Title: RAB9A – RAB9A, member RAS onco family, Gallus gallus [Q5ZMI5]

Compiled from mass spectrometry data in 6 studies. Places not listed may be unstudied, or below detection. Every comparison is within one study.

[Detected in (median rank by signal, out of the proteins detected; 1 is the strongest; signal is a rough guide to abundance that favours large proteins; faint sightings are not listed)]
chondrogenic micromass culture; #1400 of 5900 (1 study)
DT40 cells; #2400 of 5100 (2 studies, 2200 to 2600)
bursa of Fabricius (Gallus gallus with Reticuloendotheliosis virus); #2800 of 5600 (1 study)
liver; #2800 of 5300 (1 study)
brain; #3800 of 6300 (1 study)